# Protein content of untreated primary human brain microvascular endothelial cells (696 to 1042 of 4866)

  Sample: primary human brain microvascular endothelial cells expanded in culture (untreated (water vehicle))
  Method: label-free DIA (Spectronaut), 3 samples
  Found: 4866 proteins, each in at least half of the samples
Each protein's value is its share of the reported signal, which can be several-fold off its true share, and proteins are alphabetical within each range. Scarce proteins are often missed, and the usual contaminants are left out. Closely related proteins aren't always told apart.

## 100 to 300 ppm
ACACA (Acetyl-CoA carboxylase 1); ACIN1 (Apoptotic chromatin condensation inducer in the nucleus); ACOT9 (Acyl-coenzyme A thioesterase 9, mitochondrial); ACP1 (Low molecular weight phosphotyrosine protein phosphatase); ACSL3 (Fatty acid CoA ligase Acsl3); ACTR1B (Beta-centractin); ADAR (Double-stranded RNA-specific adenosine deaminase); ADH5 (Alcohol dehydrogenase class-3); AGPS (Alkyldihydroxyacetonephosphate synthase, peroxisomal); AK2 (Adenylate kinase 2, mitochondrial); AKAP2; AKR1A1 (Aldo-keto reductase family 1 member A1); ALDH7A1 (Alpha-aminoadipic semialdehyde dehydrogenase); ALDH9A1 (4-trimethylaminobutyraldehyde dehydrogenase); ALYREF (THO complex subunit 4); ANP32B (Acidic leucine-rich nuclear phosphoprotein 32 family member B); AP1M1 (AP-1 complex subunit mu-1); AP2B1 (AP-2 complex subunit beta); AP2M1 (AP-2 complex subunit mu); AP3B1 (AP-3 complex subunit beta-1); API5 (Apoptosis inhibitor 5); ARHGAP1 (Rho GTPase-activating protein 1); ARHGDIA (Rho GDP-dissociation inhibitor 1); ARHGDIB (Rho GDP-dissociation inhibitor 2); ARHGEF1 (Rho guanine nucleotide exchange factor 1); ARL6IP5 (PRA1 family protein 3); ASNA1; ATP5F1.
ATP5H; ATP5J2; ATXN2L (Ataxin-2-like protein); BAG6 (Large proline-rich protein BAG6); BANF1 (Barrier-to-autointegration factor); BASP1 (Brain acid soluble protein 1); BCAP31 (B-cell receptor-associated protein 31); BCAT1 (Branched-chain-amino-acid aminotransferase, cytosolic); BLVRA (Biliverdin reductase A); BUB3 (Mitotic checkpoint protein BUB3); BZW2 (eIF5-mimic protein 1); C12orf10; C14orf166; C1QBP (Complement component 1 Q subcomponent-binding protein, mitochondrial); CAPZA1 (F-actin-capping protein subunit alpha-1); CARS; CAST (Calpastatin); CAT (Catalase); CKAP5 (Cytoskeleton-associated protein 5); CMPK1 (UMP-CMP kinase); CNN3 (Calponin-3); CNOT1 (CCR4-NOT transcription complex subunit 1); CNPY2 (Protein canopy homolog 2); COPE (Coatomer subunit epsilon); COPS4 (COP9 signalosome complex subunit 4); COPZ1 (Coatomer subunit zeta-1); COX5A (Cytochrome c oxidase subunit 5A, mitochondrial); COX6B1 (Cytochrome c oxidase subunit 6B1).
COX7A2 (Cytochrome c oxidase subunit 7A2, mitochondrial); CPNE1 (Copine-1); CPNE3 (Copine-3); CSRP1 (Cysteine and glycine-rich protein 1); CSTB (Cystatin-B); CTBP2 (C-terminal-binding protein 2); CYC1 (Cytochrome c1, heme protein, mitochondrial); DAD1 (Dolichyl-diphosphooligosaccharide--protein glycosyltransferase subunit DAD1); DDAH2 (Putative hydrolase DDAH2); DDT (D-dopachrome decarboxylase); DDX19A (ATP-dependent RNA helicase DDX19A); DDX39B (Spliceosome RNA helicase DDX39B); DDX42 (ATP-dependent RNA helicase DDX42); DDX46 (Probable ATP-dependent RNA helicase DDX46); DDX6 (Probable ATP-dependent RNA helicase DDX6); DECR1 (2,4-dienoyl-CoA reductase [(3E)-enoyl-CoA-producing], mitochondrial); DHCR7 (7-dehydrocholesterol reductase); DIAPH1 (Protein diaphanous homolog 1); DIMT1 (Dimethyladenosine transferase); DLD (Dihydrolipoyl dehydrogenase, mitochondrial); DNAJB1 (DnaJ homolog subfamily B member 1); DNAJB4 (DnaJ homolog subfamily B member 4); DNAJC16 (DnaJ homolog subfamily C member 16); DPP3 (Dipeptidyl peptidase 3); DSTN (Destrin); DYNC1I2 (Cytoplasmic dynein 1 intermediate chain 2); DYSF (Dysferlin); ECHS1 (Enoyl-CoA hydratase, mitochondrial).
ECM29; EFEMP1 (EGF-containing fibulin-like extracellular matrix protein 1); EFHD2 (EF-hand domain-containing protein D2); EIF2A (Eukaryotic translation initiation factor 2A); EIF2S2 (Eukaryotic translation initiation factor 2 subunit 2); EIF3D (Eukaryotic translation initiation factor 3 subunit D); EIF3F (Eukaryotic translation initiation factor 3 subunit F); EIF3G (Eukaryotic translation initiation factor 3 subunit G); EIF3I (Eukaryotic translation initiation factor 3 subunit I); EIF4A2 (Eukaryotic initiation factor 4A-II); EIF4E (Eukaryotic translation initiation factor 4E); EIF5 (Eukaryotic translation initiation factor 5); EIF5B (Eukaryotic translation initiation factor 5B); ELOB (Elongin-B); EMD (Emerin); EPB41L3 (Band 4.1-like protein 3); EPHX1 (Epoxide hydrolase 1); ERAP1 (Endoplasmic reticulum aminopeptidase 1); ERO1A (ERO1-like protein alpha); EWSR1 (RNA-binding protein EWS); FBL (rRNA 2'-O-methyltransferase fibrillarin); FDXR (NADPH:adrenodoxin oxidoreductase, mitochondrial); FEN1 (Flap endonuclease 1); FH (Fumarate hydratase, mitochondrial); FKBP10 (Peptidyl-prolyl cis-trans isomerase FKBP10); FLOT1 (Flotillin-1); FLOT2 (Flotillin-2); FTH1 (Ferritin heavy chain).
FTL (Ferritin light chain); FUBP3 (Far upstream element-binding protein 3); GALK1 (Galactokinase); GBA; GIGYF2 (GRB10-interacting GYF protein 2); GLOD4 (Glyoxalase domain-containing protein 4); GLRX3 (Glutaredoxin-3); GLS (Glutaminase kidney isoform, mitochondrial); GMPPB (Mannose-1-phosphate guanylyltransferase catalytic subunit beta); GMPS (GMP synthase [glutamine-hydrolyzing]); GNB1 (Guanine nucleotide-binding protein G(I)/G(S)/G(T) subunit beta-1); GNG12 (Guanine nucleotide-binding protein G(I)/G(S)/G(O) subunit gamma-12); GNPDA1 (Glucosamine-6-phosphate deaminase 1); GOT1 (Aspartate aminotransferase, cytoplasmic); GPD2 (Glycerol-3-phosphate dehydrogenase, mitochondrial); GPS1 (COP9 signalosome complex subunit 1); GSPT2 (Eukaryotic peptide chain release factor GTP-binding subunit ERF3B); GSR (Glutathione reductase, mitochondrial); GSS (Glutathione synthetase); GTF2I (General transcription factor II-I); H2AFY; HCFC1 (Host cell factor 1); HEBP2 (Heme-binding protein 2); HINT1 (Adenosine 5'-monophosphoramidase HINT1); HLA-A (HLA class I histocompatibility antigen, A alpha chain); HLA-C (HLA class I histocompatibility antigen, C alpha chain); HNRNPA0 (Heterogeneous nuclear ribonucleoprotein A0); HNRNPUL1 (Heterogeneous nuclear ribonucleoprotein U-like protein 1).
HP1BP3 (Heterochromatin protein 1-binding protein 3); HSD17B10 (3-hydroxyacyl-CoA dehydrogenase type-2); HSD17B12 (Very-long-chain 3-oxoacyl-CoA reductase); HSPA4L (Heat shock 70 kDa protein 4L); IDE (Insulin-degrading enzyme); IDH3A (Isocitrate dehydrogenase [NAD] subunit alpha, mitochondrial); IFI16 (Gamma-interferon-inducible protein 16); IGF2BP2 (Insulin-like growth factor 2 mRNA-binding protein 2); IGF2R (Cation-independent mannose-6-phosphate receptor); ILK (Scaffold protein ILK); IPO4 (Importin-4); ITGA6 (Integrin alpha-6); JPT2 (Jupiter microtubule associated homolog 2); KHDRBS1 (KH domain-containing, RNA-binding, signal transduction-associated protein 1); KLC1 (Kinesin light chain 1); KPNA6 (Importin subunit alpha-7); KTN1 (Kinectin); LBR (Delta(14)-sterol reductase LBR); LEMD2 (LEM domain-containing protein 2); LGALS3 (Galectin-3); LONP1 (Lon protease homolog, mitochondrial); LRRC40 (Leucine-rich repeat-containing protein 40); LRRC47 (Leucine-rich repeat-containing protein 47); LSS (Lanosterol synthase); LUZP1 (Leucine zipper protein 1); LYPLA1 (Acyl-protein thioesterase 1); MANF (Mesencephalic astrocyte-derived neurotrophic factor); MARCKS (Myristoylated alanine-rich C-kinase substrate).
MBOAT7 (Membrane-bound acylglycerophosphatidylinositol O-acyltransferase MBOAT7); MCM2 (DNA replication licensing factor MCM2); MCM4 (DNA replication licensing factor MCM4); ME2 (NAD-dependent malic enzyme, mitochondrial); METAP2 (Methionine aminopeptidase 2); MPST (3-mercaptopyruvate sulfurtransferase); MTCH2 (Mitochondrial carrier homolog 2); MTDH (Protein LYRIC); MTPAP (Poly(A) RNA polymerase, mitochondrial); MYO1B (Unconventional myosin-Ib); MYO5A (Unconventional myosin-Va); MYO9B (Unconventional myosin-IXb); NAA15 (N-alpha-acetyltransferase 15, NatA auxiliary subunit); NAGK (N-acetyl-D-glucosamine kinase); NANS (N-acetylneuraminate-9-phosphate synthase); NAP1L4 (Nucleosome assembly protein 1-like 4); NCKAP1 (Nck-associated protein 1); NCLN (BOS complex subunit NCLN); NCSTN (Nicastrin); NDUFA4 (Cytochrome c oxidase subunit NDUFA4); NDUFA9 (NADH dehydrogenase [ubiquinone] 1 alpha subcomplex subunit 9, mitochondrial); NDUFS2 (NADH dehydrogenase [ubiquinone] iron-sulfur protein 2, mitochondrial); NDUFS3 (NADH dehydrogenase [ubiquinone] iron-sulfur protein 3, mitochondrial); NDUFV1 (NADH dehydrogenase [ubiquinone] flavoprotein 1, mitochondrial); NID1 (Nidogen-1); NLN (Neurolysin, mitochondrial); NOP56 (Nucleolar protein 56); NOP58 (Nucleolar protein 58).
NPC2 (NPC intracellular cholesterol transporter 2); NSDHL (Sterol-4-alpha-carboxylate 3-dehydrogenase, decarboxylating); NSUN2 (RNA cytosine C(5)-methyltransferase NSUN2); NUCB1 (Nucleobindin-1); NUDCD1 (NudC domain-containing protein 1); NUDT21 (Cleavage and polyadenylation specificity factor subunit 5); NUDT5 (ADP-sugar pyrophosphatase); NUP155 (Nuclear pore complex protein Nup155); NUP98 (Nuclear pore complex protein Nup98-Nup96); PABPC4 (Polyadenylate-binding protein 4); PAFAH1B1 (Platelet-activating factor acetylhydrolase IB subunit beta); PAFAH1B2 (Platelet-activating factor acetylhydrolase IB subunit alpha2); PAK2 (Serine/threonine-protein kinase PAK 2); PARP4 (Protein mono-ADP-ribosyltransferase PARP4); PCMT1 (Protein-L-isoaspartate(D-aspartate) O-methyltransferase); PDIA5 (Protein disulfide-isomerase A5); PDLIM7 (PDZ and LIM domain protein 7); PEA15 (Astrocytic phosphoprotein PEA-15); PFKL (ATP-dependent 6-phosphofructokinase, liver type); PGRMC1 (Membrane-associated progesterone receptor component 1); PGRMC2 (Membrane-associated progesterone receptor component 2); PITPNB (Phosphatidylinositol transfer protein beta isoform); PITRM1 (Presequence protease, mitochondrial); PLD3 (5'-3' exonuclease PLD3); PLXND1 (Plexin-D1); PODXL (Podocalyxin); POLD1 (DNA polymerase delta catalytic subunit); POR (NADPH--cytochrome P450 reductase).
PPP2R1B (Serine/threonine-protein phosphatase 2A 65 kDa regulatory subunit A beta isoform); PPP2R2A (Serine/threonine-protein phosphatase 2A 55 kDa regulatory subunit B alpha isoform); PRCP (Lysosomal Pro-X carboxypeptidase); PREP (Prolyl endopeptidase); PRKAR2A (cAMP-dependent protein kinase type II-alpha regulatory subunit); PRMT5 (Protein arginine N-methyltransferase 5); PRPF6 (Pre-mRNA-processing factor 6); PSAP (Prosaposin); PSAT1 (Phosphoserine aminotransferase); PSMA2 (Proteasome subunit alpha type-2); PSMA3 (Proteasome subunit alpha type-3); PSMB4 (Proteasome subunit beta type-4); PSMD14 (26S proteasome non-ATPase regulatory subunit 14); PSMD7 (26S proteasome non-ATPase regulatory subunit 7); PSMD8 (26S proteasome non-ATPase regulatory subunit 8); PTBP2 (Polypyrimidine tract-binding protein 2); PTPN1 (Tyrosine-protein phosphatase non-receptor type 1); PTPN12 (Tyrosine-protein phosphatase non-receptor type 12); PUF60 (Poly(U)-binding-splicing factor PUF60); QKI (KH domain-containing RNA-binding protein QKI); RAB2B (Ras-related protein Rab-2B); RALA (Ras-related protein Ral-A); RALB (Ras-related protein Ral-B); RANBP1 (Ran-specific GTPase-activating protein); RBM25 (RNA-binding protein 25); RBM3 (RNA-binding protein 3); RBM4 (RNA-binding protein 4); RCC1 (Regulator of chromosome condensation).
RCN3 (Reticulocalbin-3); RECQL (ATP-dependent DNA helicase Q1); RPL21 (Large ribosomal subunit protein eL21); RPL23A (Large ribosomal subunit protein uL23); RPL32 (Large ribosomal subunit protein eL32); RPL37A (Large ribosomal subunit protein eL43); RPS29 (Small ribosomal subunit protein uS14); RSU1 (Ras suppressor protein 1); S100A11 (Protein S100-A11); S100A13 (Protein S100-A13); SAMM50 (Sorting and assembly machinery component 50 homolog); SAR1A (Small COPII coat GTPase SAR1A); SBDS (Ribosome maturation protein SBDS); SCP2 (Sterol carrier protein 2); SCRN1 (Secernin-1); SDHA (Succinate dehydrogenase [ubiquinone] flavoprotein subunit, mitochondrial); SEC11A (Signal peptidase complex catalytic subunit SEC11A); SEC22B (Vesicle-trafficking protein SEC22b); SEC24C (Protein transport protein Sec24C); SEC61A1 (Protein transport protein Sec61 subunit alpha isoform 1); SEC61B (Protein transport protein Sec61 subunit beta); SFXN1 (Sideroflexin-1); SFXN3 (Sideroflexin-3); SH3BGRL (Adapter SH3BGRL); SKP1 (S-phase kinase-associated protein 1); SLC25A11 (Mitochondrial 2-oxoglutarate/malate carrier protein); SLC25A12 (Electrogenic aspartate/glutamate antiporter SLC25A12, mitochondrial); SLC3A2 (Amino acid transporter heavy chain SLC3A2).
SLIRP (SRA stem-loop-interacting RNA-binding protein, mitochondrial); SMARCA1 (SWI/SNF-related matrix-associated actin-dependent regulator of chromatin subfamily A member 1); SMARCA5 (SWI/SNF-related matrix-associated actin-dependent regulator of chromatin subfamily A member 5); SMC2 (Structural maintenance of chromosomes protein 2); SNRPD1 (Small nuclear ribonucleoprotein Sm D1); SNU13 (NHP2-like protein 1); SNX1 (Sorting nexin-1); SOD1 (Superoxide dismutase [Cu-Zn]); SPARC (SPARC); SPPL2A (Signal peptide peptidase-like 2A); SQOR (Sulfide:quinone oxidoreductase, mitochondrial); SRP14 (Signal recognition particle 14 kDa protein); SRP68 (Signal recognition particle subunit SRP68); SRPRB (Signal recognition particle receptor subunit beta); SRRT (Serrate RNA effector molecule homolog); SSBP1 (Single-stranded DNA-binding protein, mitochondrial); SSR1 (Translocon-associated protein subunit alpha); SSR4 (Translocon-associated protein subunit delta); STAT3 (Signal transducer and activator of transcription 3); STOML2 (Stomatin-like protein 2, mitochondrial); SUB1 (Activated RNA polymerase II transcriptional coactivator p15); SUGT1 (Protein SGT1 homolog); SUPT16H (FACT complex subunit SPT16); SURF4 (Surfeit locus protein 4); SYPL1 (Synaptophysin-like protein 1); TBCB (Tubulin-folding cofactor B); TCERG1 (Transcription elongation regulator 1); TFRC (Transferrin receptor protein 1).
TJP1 (Tight junction protein 1); TM9SF2 (Transmembrane 9 superfamily member 2); TMEM109 (Voltage-gated monoatomic cation channel TMEM109); TMEM43 (Transmembrane protein 43); TMOD3 (Tropomodulin-3); TMX1 (Thioredoxin-related transmembrane protein 1); TNKS1BP1 (182 kDa tankyrase-1-binding protein); TOP1 (DNA topoisomerase 1); TOR1AIP1 (Torsin-1A-interacting protein 1); TPP1 (Tripeptidyl-peptidase 1); TRIM25 (E3 ubiquitin/ISG15 ligase TRIM25); TRIOBP (TRIO and F-actin-binding protein); TSN (Translin); TTLL12 (Tubulin--tyrosine ligase-like protein 12); TWF1 (Twinfilin-1); TWF2 (Twinfilin-2); TXNL1 (Thioredoxin-like protein 1); U2AF1 (Splicing factor U2AF 35 kDa subunit); UAP1L1 (UDP-N-acetylhexosamine pyrophosphorylase-like protein 1); UBA2 (SUMO-activating enzyme subunit 2); UBA6 (Ubiquitin-like modifier-activating enzyme 6); UBE2I (SUMO-conjugating enzyme UBC9); UBE2K (Ubiquitin-conjugating enzyme E2 K); UBR4 (E3 ubiquitin-protein ligase UBR4); UGP2 (UTP--glucose-1-phosphate uridylyltransferase); UNC45A (Protein unc-45 homolog A); UPF1 (Regulator of nonsense transcripts 1); UQCRFS1 (Cytochrome b-c1 complex subunit Rieske, mitochondrial).
UROD (Uroporphyrinogen decarboxylase); USO1 (General vesicular transport factor p115); USP9Y (Ubiquitin carboxyl-terminal hydrolase 9Y); VAPA (Vesicle-associated membrane protein-associated protein A); VASP (Vasodilator-stimulated phosphoprotein); VPS26A (Vacuolar protein sorting-associated protein 26A); WARS; XPNPEP1 (Xaa-Pro aminopeptidase 1); YBX1 (Y-box-binding protein 1); YBX3 (Y-box-binding protein 3); ZNF185 (Zinc finger protein 185).